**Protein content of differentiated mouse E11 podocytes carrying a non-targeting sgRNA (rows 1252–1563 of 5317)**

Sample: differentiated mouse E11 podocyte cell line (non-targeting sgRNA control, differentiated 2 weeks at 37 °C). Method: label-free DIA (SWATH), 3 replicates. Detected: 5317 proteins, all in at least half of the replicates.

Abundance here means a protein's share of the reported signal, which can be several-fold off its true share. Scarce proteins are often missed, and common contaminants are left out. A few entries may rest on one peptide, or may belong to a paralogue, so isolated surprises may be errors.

1252. Scamp3 – Secretory carrier-associated membrane protein 3; 110 ppm
1253. Kpna4/Kpna3 – Importin subunit alpha-3; 110 ppm
1254. Sqor – Sulfide:quinone oxidoreductase, mitochondrial; 110 ppm
1255. Pola1 – DNA polymerase alpha catalytic subunit; 110 ppm
1256. Son – Protein SON; 110 ppm
1257. Uqcrh – Cytochrome b-c1 complex subunit 6, mitochondrial; 110 ppm
1258. Sacm1l – Phosphatidylinositol-3-phosphatase SAC1; 110 ppm
1259. Ap1m1 – AP-1 complex subunit mu-1; 100 ppm
1260. Iars2 – Isoleucine--tRNA ligase, mitochondrial; 100 ppm
1261. Fundc2 – FUN14 domain-containing protein 2; 100 ppm
1262. Kpna2 – Importin subunit alpha-1; 100 ppm
1263. Myadm – Myeloid-associated differentiation marker; 100 ppm
1264. Cars1 – Cysteine--tRNA ligase, cytoplasmic; 100 ppm
1265. Aip – AH receptor-interacting protein; 100 ppm
1266. Dclk1 – Serine/threonine-protein kinase DCLK1; 100 ppm
1267. Drap1 – Dr1-associated corepressor; 100 ppm
1268. Ephb4/Epha2 – Ephrin type-B receptor 4; 100 ppm
1269. Itgav – Integrin alpha-V; 100 ppm
1270. Ptrh2 – Peptidyl-tRNA hydrolase 2, mitochondrial; 100 ppm
1271. Srprb – Signal recognition particle receptor subunit beta; 100 ppm
1272. Emc3 – ER membrane protein complex subunit 3; 100 ppm
1273. Gnaq – Guanine nucleotide-binding protein G(q) subunit alpha; 100 ppm
1274. Farsb – Phenylalanine--tRNA ligase beta subunit; 100 ppm
1275. Bsg – Basigin; 100 ppm
1276. Dynlrb1 – Dynein light chain roadblock-type 1; 100 ppm
1277. Tm9sf4 – Transmembrane 9 superfamily member 4; 100 ppm
1278. Gng5 – Guanine nucleotide-binding protein G(I)/G(S)/G(O) subunit gamma-5; 100 ppm
1279. Tp53 – Cellular tumor antigen p53; 100 ppm
1280. Akr1a1 – Aldo-keto reductase family 1 member A1; 100 ppm
1281. Dctn3 – Dynactin subunit 3; 100 ppm
1282. Rpl37a – Large ribosomal subunit protein eL43; 100 ppm
1283. RTRAF – RNA transcription, translation and transport factor protein; 100 ppm
1284. Arl3 – ADP-ribosylation factor-like protein 3; 100 ppm
1285. Nckap1 – Nck-associated protein 1; 100 ppm
1286. Safb – Scaffold attachment factor B1; 100 ppm
1287. Dnajc8 – DnaJ homolog subfamily C member 8; 100 ppm
1288. Eif4g2 – Eukaryotic translation initiation factor 4 gamma 2; 100 ppm
1289. Glod4 – Glyoxalase domain-containing protein 4; 100 ppm
1290. Gba1 – Lysosomal acid glucosylceramidase; 100 ppm
1291. Wnt16 – Protein Wnt-16; 100 ppm
1292. Usp9x – Ubiquitin carboxyl-terminal hydrolase 9X; 100 ppm
1293. Nop10 – H/ACA ribonucleoprotein complex subunit 3; 100 ppm
1294. Cept1 – Choline/ethanolaminephosphotransferase 1; 100 ppm
1295. Gmds – GDP-mannose 4,6 dehydratase; 100 ppm
1296. Erh – Enhancer of rudimentary homolog; 100 ppm
1297. Pgls – 6-phosphogluconolactonase; 100 ppm
1298. Htra2 – Serine protease HTRA2, mitochondrial; 100 ppm
1299. Tcea1 – Transcription elongation factor A protein 1; 100 ppm
1300. Cuta – Protein CutA; 100 ppm
1301. Atp6v1c1 – V-type proton ATPase subunit C 1; 100 ppm
1302. Ikbip – Inhibitor of nuclear factor kappa-B kinase-interacting protein; 100 ppm
1303. Cnpy4 – Protein canopy homolog 4; 100 ppm
1304. Emc1 – ER membrane protein complex subunit 1; 100 ppm
1305. Ppp1cc – Serine/threonine-protein phosphatase PP1-gamma catalytic subunit; 99 ppm
1306. Rab8b – Ras-related protein Rab-8B; 99 ppm
1307. Nup205 – Nucleoporin 205; 99 ppm
1308. Thrap3 – Thyroid hormone receptor-associated protein 3; 99 ppm
1309. Nsun2 – RNA cytosine C(5)-methyltransferase NSUN2; 99 ppm
1310. Clpp – ATP-dependent Clp protease proteolytic subunit, mitochondrial; 99 ppm
1311. Paxbp1 – PAX3- and PAX7-binding protein 1; 98 ppm
1312. Eif3k – Eukaryotic translation initiation factor 3 subunit K; 98 ppm
1313. Plscr3 – Phospholipid scramblase 3; 98 ppm
1314. Ddx19a – ATP-dependent RNA helicase DDX19A; 98 ppm
1315. Ufm1 – Ubiquitin-fold modifier 1; 98 ppm
1316. Pcyox1l – Prenylcysteine oxidase 1-like; 98 ppm
1317. Hspa4l – Heat shock 70 kDa protein 4L; 98 ppm
1318. Mpc1 – Mitochondrial pyruvate carrier 1; 98 ppm
1319. Ndufa9 – NADH dehydrogenase [ubiquinone] 1 alpha subcomplex subunit 9, mitochondrial; 98 ppm
1320. Tpr – Nucleoprotein TPR; 98 ppm
1321. Psme2 – Proteasome activator complex subunit 2; 98 ppm
1322. Ugp2 – UTP--glucose-1-phosphate uridylyltransferase; 98 ppm
1323. Ptgr3 – Prostaglandin reductase-3; 98 ppm
1324. Ssrp1 – FACT complex subunit SSRP1; 98 ppm
1325. Vamp7 – Vesicle-associated membrane protein 7; 98 ppm
1326. Hmox1 – Heme oxygenase 1; 98 ppm
1327. Mesd – LRP chaperone MESD; 97 ppm
1328. Timp3 – Metalloproteinase inhibitor 3; 97 ppm
1329. Cnbp – CCHC-type zinc finger nucleic acid binding protein; 97 ppm
1330. Rbm25 – RNA-binding protein 25; 97 ppm
1331. Plpp3 – Phospholipid phosphatase 3; 97 ppm
1332. Cyb5r1 – NADH-cytochrome b5 reductase 1; 97 ppm
1333. Erp44 – Endoplasmic reticulum resident protein 44; 97 ppm
1334. Nfic/Nfix/Nfib/… – Nuclear factor 1 C-type; 97 ppm
1335. Rheb – GTP-binding protein Rheb; 97 ppm
1336. Gcn1 – Stalled ribosome sensor GCN1; 97 ppm
1337. Top1 – DNA topoisomerase 1; 96 ppm
1338. Fubp3 – Far upstream element (FUSE)-binding protein 3; 96 ppm
1339. Cops2 – COP9 signalosome complex subunit 2; 96 ppm
1340. Pacsin2 – Protein kinase C and casein kinase substrate in neurons protein 2; 96 ppm
1341. Tma7 – Translation machinery-associated protein 7; 96 ppm
1342. Afg3l2 – Mitochondrial inner membrane m-AAA protease component AFG3L2; 95 ppm
1343. Copg2/Copg1 – Coatomer subunit gamma-2; 95 ppm
1344. Uap1l1 – UDP-N-acetylhexosamine pyrophosphorylase-like protein 1; 95 ppm
1345. Naa10 – N-alpha-acetyltransferase 10; 95 ppm
1346. Sh3glb1 – Endophilin-B1; 95 ppm
1347. Prpf31 – U4/U6 small nuclear ribonucleoprotein Prp31; 95 ppm
1348. Rhot1 – Mitochondrial Rho GTPase 1; 95 ppm
1349. Nceh1 – Neutral cholesterol ester hydrolase 1; 95 ppm
1350. Sf3a2 – Splicing factor 3A subunit 2; 95 ppm
1351. Gnai3 – Guanine nucleotide-binding protein G(i) subunit alpha-3; 95 ppm
1352. Apex1 – DNA repair nuclease/redox regulator APEX1; 95 ppm
1353. Etfdh – Electron transfer flavoprotein-ubiquinone oxidoreductase, mitochondrial; 95 ppm
1354. Galnt2 – Polypeptide N-acetylgalactosaminyltransferase 2; 95 ppm
1355. Tsn – Translin; 95 ppm
1356. Cntf – Ciliary neurotrophic factor; 94 ppm
1357. Znf207 – BUB3-interacting and GLEBS motif-containing protein ZNF207; 94 ppm
1358. Mta2 – Metastasis-associated protein MTA2; 94 ppm
1359. Emc8 – ER membrane protein complex subunit 8; 94 ppm
1360. Ebp – 3-beta-hydroxysteroid-Delta(8),Delta(7)-isomerase; 94 ppm
1361. FRRS1 – Ferric-chelate reductase 1; 94 ppm
1362. Psmd7 – 26S proteasome non-ATPase regulatory subunit 7; 94 ppm
1363. Glipr2 – Golgi-associated plant pathogenesis-related protein 1; 94 ppm
1364. Gfm1 – Elongation factor G, mitochondrial; 94 ppm
1365. Pura – Transcriptional activator protein Pur-alpha; 94 ppm
1366. Ssbp1 – Single-stranded DNA-binding protein, mitochondrial; 94 ppm
1367. Ipo5 – Importin-5; 93 ppm
1368. Adss2 – Adenylosuccinate synthetase isozyme 2; 93 ppm
1369. Ddx46 – Probable ATP-dependent RNA helicase DDX46; 93 ppm
1370. Psmd5 – 26S proteasome non-ATPase regulatory subunit 5; 93 ppm
1371. P10404 – MLV-related proviral Env polyprotein; 93 ppm
1372. Vcam1 – Vascular cell adhesion protein 1; 93 ppm
1373. Qki – KH domain-containing RNA-binding protein QKI; 93 ppm
1374. Plrg1 – Pleiotropic regulator 1; 93 ppm
1375. Acox1 – Peroxisomal acyl-coenzyme A oxidase 1; 93 ppm
1376. Pin1 – Peptidyl-prolyl cis-trans isomerase NIMA-interacting 1; 93 ppm
1377. Myg1 – MYG1 exonuclease; 93 ppm
1378. Aldh7a1 – Alpha-aminoadipic semialdehyde dehydrogenase; 92 ppm
1379. Txnrd1 – Thioredoxin reductase 1, cytoplasmic; 92 ppm
1380. Ech1 – Delta(3,5)-Delta(2,4)-dienoyl-CoA isomerase, mitochondrial; 92 ppm
1381. Rcn2 – Reticulocalbin-2; 92 ppm
1382. Csde1 – Cold shock domain-containing protein E1; 92 ppm
1383. Mogs – Mannosyl-oligosaccharide glucosidase; 92 ppm
1384. Ppp1r7 – Protein phosphatase 1 regulatory subunit 7; 92 ppm
1385. Dnm1l – Dynamin-1-like protein; 92 ppm
1386. Map2k1/Map2k2 – Dual specificity mitogen-activated protein kinase kinase 1; 92 ppm
1387. Sh3gl1 – Endophilin-A2; 92 ppm
1388. Pfdn6 – Prefoldin subunit 6; 92 ppm
1389. Nenf – Neudesin; 91 ppm
1390. Ndufs7 – NADH dehydrogenase [ubiquinone] iron-sulfur protein 7, mitochondrial; 91 ppm
1391. Ostc – Oligosaccharyltransferase complex subunit OSTC; 91 ppm
1392. Rcn3 – Reticulocalbin-3; 91 ppm
1393. Dync1li2 – Cytoplasmic dynein 1 light intermediate chain 2; 91 ppm
1394. Lta4h – Leukotriene A-4 hydrolase; 91 ppm
1395. Ndufa7 – NADH dehydrogenase [ubiquinone] 1 alpha subcomplex subunit 7; 91 ppm
1396. Ranbp2 – E3 SUMO-protein ligase RanBP2; 90 ppm
1397. Cops4 – COP9 signalosome complex subunit 4; 90 ppm
1398. Dcakd – Dephospho-CoA kinase domain-containing protein; 90 ppm
1399. Tgm2 – Protein-glutamine gamma-glutamyltransferase 2; 90 ppm
1400. Nap1l4 – Nucleosome assembly protein 1-like 4; 90 ppm
1401. Tmem167a – Protein kish-A; 90 ppm
1402. Hnrnpll – Heterogeneous nuclear ribonucleoprotein L-like; 90 ppm
1403. Cltb – Clathrin light chain B; 90 ppm
1404. Plin3 – Perilipin-3; 90 ppm
1405. Scaf8/Scaf4 – SR-related and CTD-associated factor 8; 90 ppm
1406. Sbds – Ribosome maturation protein SBDS; 90 ppm
1407. Me1 – NADP-dependent malic enzyme; 90 ppm
1408. Kif5b – Kinesin-1 heavy chain; 89 ppm
1409. Tmem126a – Transmembrane protein 126A; 89 ppm
1410. Gar1 – H/ACA ribonucleoprotein complex subunit 1; 89 ppm
1411. Fat1 – FAT atypical cadherin 1; 89 ppm
1412. Lypla1 – Acyl-protein thioesterase 1; 89 ppm
1413. Pklr – Pyruvate kinase PKLR; 89 ppm
1414. Manba – Beta-mannosidase; 89 ppm
1415. Rbms2/Rbms1 – RNA-binding motif, single-stranded-interacting protein 2; 89 ppm
1416. Jpt2 – Jupiter microtubule associated homolog 2; 89 ppm
1417. Tpd52 – Tumor protein D52; 88 ppm
1418. Sec63 – Translocation protein SEC63 homolog; 88 ppm
1419. Pqbp1 – Polyglutamine-binding protein 1; 88 ppm
1420. Cdh16 – Cadherin-16; 88 ppm
1421. Ndufa5 – NADH dehydrogenase [ubiquinone] 1 alpha subcomplex subunit 5; 88 ppm
1422. Akr1c13 – Aldo-keto reductase family 1 member C13; 88 ppm
1423. Dnajb4 – DnaJ homolog subfamily B member 4; 88 ppm
1424. Ddx23 – RNA helicase; 88 ppm
1425. Eif5b – Eukaryotic translation initiation factor 5B; 87 ppm
1426. Dnajc9 – DnaJ homolog subfamily C member 9; 87 ppm
1427. Spryd4 – SPRY domain-containing protein 4; 87 ppm
1428. Decr1 – 2,4-dienoyl-CoA reductase [(3E)-enoyl-CoA-producing], mitochondrial; 87 ppm
1429. Ap3b1 – AP-3 complex subunit beta-1; 87 ppm
1430. H6pd – GDH/6PGL endoplasmic bifunctional protein; 87 ppm
1431. Timm9 – Mitochondrial import inner membrane translocase subunit Tim9; 87 ppm
1432. Flot1 – Flotillin-1; 87 ppm
1433. Mprip – Myosin phosphatase Rho-interacting protein; 87 ppm
1434. Uchl5 – Ubiquitin carboxyl-terminal hydrolase isozyme L5; 86 ppm
1435. Aacs – Acetoacetyl-CoA synthetase; 86 ppm
1436. Lamtor5 – Ragulator complex protein LAMTOR5; 86 ppm
1437. Pdhx – Pyruvate dehydrogenase protein X component, mitochondrial; 86 ppm
1438. Umps – Uridine 5'-monophosphate synthase; 86 ppm
1439. Nampt – Nicotinamide phosphoribosyltransferase; 85 ppm
1440. Pc – Pyruvate carboxylase, mitochondrial; 85 ppm
1441. Smdt1 – Essential MCU regulator, mitochondrial; 85 ppm
1442. Ktn1 – Kinectin; 85 ppm
1443. Pgam5 – Serine/threonine-protein phosphatase PGAM5, mitochondrial; 85 ppm
1444. Srsf10 – Serine/arginine-rich splicing factor 10; 85 ppm
1445. Hykk – Hydroxylysine kinase; 85 ppm
1446. Prpf6 – Pre-mRNA-processing factor 6; 85 ppm
1447. Bphl – Serine hydrolase BPHL; 85 ppm
1448. Sdhc – Succinate dehydrogenase cytochrome b560 subunit, mitochondrial; 85 ppm
1449. Ddx42 – ATP-dependent RNA helicase DDX42; 85 ppm
1450. Mtpn – Myotrophin; 84 ppm
1451. Derl1 – Derlin-1; 84 ppm
1452. Baz1b – Tyrosine-protein kinase BAZ1B; 84 ppm
1453. Nipsnap1 – Protein NipSnap homolog 1; 84 ppm
1454. Tcirg1 – V-type proton ATPase subunit a; 84 ppm
1455. Tmem11 – Transmembrane protein 11, mitochondrial; 84 ppm
1456. Col4a3 – Collagen alpha-3(IV) chain; 84 ppm
1457. Pfdn1 – Prefoldin subunit 1; 84 ppm
1458. Cops7a – COP9 signalosome complex subunit 7a; 84 ppm
1459. Fam3c – Protein FAM3C; 83 ppm
1460. Lamtor2 – Ragulator complex protein LAMTOR2; 83 ppm
1461. Nradd – Death domain-containing membrane protein NRADD; 83 ppm
1462. Cdv3 – Protein CDV3; 83 ppm
1463. Cope – Coatomer subunit epsilon; 83 ppm
1464. Csnk2a2 – Casein kinase II subunit alpha'; 83 ppm
1465. Acbd3 – Golgi resident protein GCP60; 83 ppm
1466. Cops5 – COP9 signalosome complex subunit 5; 83 ppm
1467. Dync1li1 – Cytoplasmic dynein 1 light intermediate chain 1; 82 ppm
1468. Mtco1 – Cytochrome c oxidase subunit 1; 82 ppm
1469. Iscu – Iron-sulfur cluster assembly enzyme ISCU; 82 ppm
1470. Pcdha11 – Protocadherin alpha 11; 82 ppm
1471. Ppih – Peptidyl-prolyl cis-trans isomerase H; 82 ppm
1472. Bin1 – Myc box-dependent-interacting protein 1; 82 ppm
1473. Mmut – Methylmalonyl-CoA mutase, mitochondrial; 82 ppm
1474. Dnajc3 – DnaJ homolog subfamily C member 3; 82 ppm
1475. Nipsnap3b – Protein NipSnap homolog 3B; 81 ppm
1476. Psmd9 – 26S proteasome non-ATPase regulatory subunit 9; 81 ppm
1477. Man2a1 – Alpha-mannosidase 2; 81 ppm
1478. Tfam – Transcription factor A, mitochondrial; 81 ppm
1479. Dctn1 – Dynactin subunit 1; 81 ppm
1480. Gnpnat1 – Glucosamine 6-phosphate N-acetyltransferase; 81 ppm
1481. Vps25 – Vacuolar protein-sorting-associated protein 25; 81 ppm
1482. Ifngr1 – Interferon gamma receptor 1; 81 ppm
1483. Magt1 – Dolichyl-diphosphooligosaccharide--protein glycosyltransferase subunit MAGT1; 81 ppm
1484. Hsbp1 – Heat shock factor-binding protein 1; 81 ppm
1485. Echdc1 – Ethylmalonyl-CoA decarboxylase; 81 ppm
1486. Ecm1 – Extracellular matrix protein 1; 81 ppm
1487. Anp32e – Acidic leucine-rich nuclear phosphoprotein 32 family member E; 81 ppm
1488. Ier3ip1 – Immediate early response 3-interacting protein 1; 81 ppm
1489. Mrps16 – Small ribosomal subunit protein bS16m; 81 ppm
1490. Diablo – Diablo IAP-binding mitochondrial protein; 81 ppm
1491. Slc6a6 – Sodium- and chloride-dependent taurine transporter; 80 ppm
1492. Cpne2/Cpne3 – Copine-2; 80 ppm
1493. Actl6a – Actin-like protein 6A; 80 ppm
1494. Rbm17 – Splicing factor 45; 80 ppm
1495. Cops3 – COP9 signalosome complex subunit 3; 80 ppm
1496. Pip4p2 – Type 2 phosphatidylinositol 4,5-bisphosphate 4-phosphatase; 80 ppm
1497. Ubtf – Nucleolar transcription factor 1; 80 ppm
1498. Ralb – Ras-related protein Ral-B; 80 ppm
1499. Cpe – Carboxypeptidase E; 80 ppm
1500. Pitrm1 – Presequence protease, mitochondrial; 80 ppm
1501. Syne2 – Nesprin-2; 80 ppm
1502. Mfn1 – Mitofusin-1; 79 ppm
1503. Pml – Protein PML; 79 ppm
1504. Cbfb – Core-binding factor subunit beta; 79 ppm
1505. Cic – Protein capicua homolog; 79 ppm
1506. Eif3m – Eukaryotic translation initiation factor 3 subunit M; 79 ppm
1507. Srpra – Signal recognition particle receptor subunit alpha; 79 ppm
1508. Gnl1 – Guanine nucleotide-binding protein-like 1; 79 ppm
1509. Vps4b/Vps4a – Vacuolar protein sorting-associated protein 4B; 79 ppm
1510. Cdk4 – Cyclin-dependent kinase 4; 79 ppm
1511. Smu1 – WD40 repeat-containing protein SMU1; 79 ppm
1512. Gyg1 – Glycogenin-1; 79 ppm
1513. Naglu – Alpha-N-acetylglucosaminidase; 79 ppm
1514. Mapk3 – Mitogen-activated protein kinase 3; 79 ppm
1515. Praf2 – PRA1 family protein 2; 79 ppm
1516. Denr – Density-regulated protein; 79 ppm
1517. Dcps – m7GpppX diphosphatase; 79 ppm
1518. Eml6 – Echinoderm microtubule-associated protein-like 6; 78 ppm, detected in 2 of 3
1519. Gulp1 – PTB domain-containing engulfment adapter protein 1; 78 ppm
1520. FAM120A – Constitutive coactivator of PPAR-gamma-like protein 1; 78 ppm
1521. Plpbp – Pyridoxal phosphate homeostasis protein; 78 ppm
1522. Hcfc1 – Host cell factor 1; 78 ppm
1523. Rbfox2 – RNA binding protein fox-1 homolog 2; 78 ppm
1524. Afdn – Afadin; 78 ppm
1525. Rfc3 – Replication factor C subunit 3; 78 ppm
1526. Ufd1 – Ubiquitin recognition factor in ER-associated degradation protein 1; 78 ppm
1527. Tmem30a – Cell cycle control protein 50A; 77 ppm
1528. Mettl7a1 – Methyltransferase-like 7A1; 77 ppm
1529. Nsf – Vesicle-fusing ATPase; 77 ppm
1530. Ptpn13 – Tyrosine-protein phosphatase non-receptor type 13; 77 ppm
1531. Sart3 – Spliceosome associated factor 3, U4/U6 recycling protein; 77 ppm
1532. Auh – Methylglutaconyl-CoA hydratase, mitochondrial; 77 ppm
1533. Srsf11 – Serine and arginine-rich-splicing factor 11; 77 ppm
1534. Tmbim4 – Protein lifeguard 4; 77 ppm
1535. Wdr82 – WD repeat-containing protein 82; 77 ppm
1536. Ermp1 – Endoplasmic reticulum metallopeptidase 1; 76 ppm
1537. Flii – Protein flightless-1 homolog; 76 ppm
1538. Rhog – Rho-related GTP-binding protein RhoG; 76 ppm
1539. Clptm1 – Putative lipid scramblase CLPTM1; 76 ppm
1540. Anxa7 – Annexin A7; 76 ppm
1541. Ubap2l – Ubiquitin-associated protein 2-like; 76 ppm
1542. Emc7 – Endoplasmic reticulum membrane protein complex subunit 7; 76 ppm
1543. Mrpl3 – Large ribosomal subunit protein uL3m; 76 ppm
1544. Bclaf1 – Bcl-2-associated transcription factor 1; 76 ppm
1545. Ybx3 – Y-box-binding protein 3; 76 ppm
1546. Eea1 – Early endosome antigen 1; 76 ppm
1547. Gna13 – Guanine nucleotide-binding protein subunit alpha-13; 76 ppm
1548. Bcl2l1 – Bcl-2-like protein 1; 76 ppm
1549. Snw1 – SNW domain-containing protein 1; 76 ppm
1550. Rpa1 – Replication protein A 70 kDa DNA-binding subunit; 76 ppm
1551. Lactb – Serine beta-lactamase-like protein LACTB, mitochondrial; 76 ppm
1552. Mpdu1 – Mannose-P-dolichol utilization defect 1 protein; 76 ppm
1553. Mthfd2 – Bifunctional methylenetetrahydrofolate dehydrogenase/cyclohydrolase, mitochondrial; 76 ppm
1554. Rcn1 – Reticulocalbin-1; 75 ppm
1555. Btf3 – Transcription factor BTF3; 75 ppm
1556. Eif2a – Eukaryotic translation initiation factor 2A; 75 ppm
1557. Ranbp3 – Ran-binding protein 3; 75 ppm
1558. Cyp51a1 – Lanosterol 14-alpha demethylase; 75 ppm
1559. Lemd2 – LEM domain-containing protein 2; 75 ppm
1560. Strbp/Ilf3 – Spermatid perinuclear RNA-binding protein; 75 ppm
1561. Ist1 – IST1 homolog; 75 ppm
1562. Myo18a – Unconventional myosin-XVIIIa; 75 ppm
1563. Pycr3 – Pyrroline-5-carboxylate reductase 3; 75 ppm